Methylcytosine

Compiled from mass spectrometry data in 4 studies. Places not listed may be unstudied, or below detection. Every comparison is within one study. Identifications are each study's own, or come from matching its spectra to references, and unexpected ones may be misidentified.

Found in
- urine (Homo sapiens) | 1 study
- flag leaf (Oryza sativa) | 1 study
- cultured cells (Staphylococcus aureus) | 1 study
- tachyzoites (Toxoplasma gondii) | 1 study

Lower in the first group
- VISA mutant 2 vs parent strain MM66 — cells of Staphylococcus aureus hVISA strain MM66 — quantified only in MM66 parent (n=3)
- VISA mutant 3 vs parent strain MM66 — cells of Staphylococcus aureus hVISA strain MM66 — quantified only in MM66 parent (n=3)